## Pseudomonas putida chev-2 (Chemotaxis protein CheV)

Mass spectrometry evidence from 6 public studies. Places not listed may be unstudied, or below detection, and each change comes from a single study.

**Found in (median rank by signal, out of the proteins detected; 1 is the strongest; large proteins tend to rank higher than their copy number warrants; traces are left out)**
• cultured cells	#850 of 1900 (5 studies, 670 to 1300)

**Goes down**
• engineered Pseudomonas putida KT2440 strain 2162 cells; fleQ deletion vs parent strain: quantified only in parent 2162 (n=4)
• Pseudomonas putida KT2440 wild-type strain cultures; acetate vs glucose as carbon source: 2.2-fold (n=3)
• cells of engineered Pseudomonas putida KT2440 strains; evolved strain LSM1 vs parental strain JE3692, both in glucose minimal medium: quantified only in Parental glucose (n=4)
• cells of engineered Pseudomonas putida KT2440 strains; evolved strain LSM1 vs parental strain JE3692, both in high sugar mixture medium: quantified only in Parental sugar mix (n=4)
• Pseudomonas putida KT2440 engineered strain 2595; 24 h vs 8 h in deepwell plates: 2.4-fold (n=3)
• Pseudomonas putida KT2440 engineered strain 2595; 48 h vs 8 h in tubes: 2.3-fold (n=3)
• Pseudomonas putida KT2440 isoprenol-producing CRISPRi strains; CRISPRi of PP_0812, PP_0815 vs control strain: 4.8-fold (n=3)
• Pseudomonas putida KT2440 isoprenol-producing CRISPRi strains; CRISPRi of PP_0812, PP_1769 vs control strain: 3.2-fold (n=3)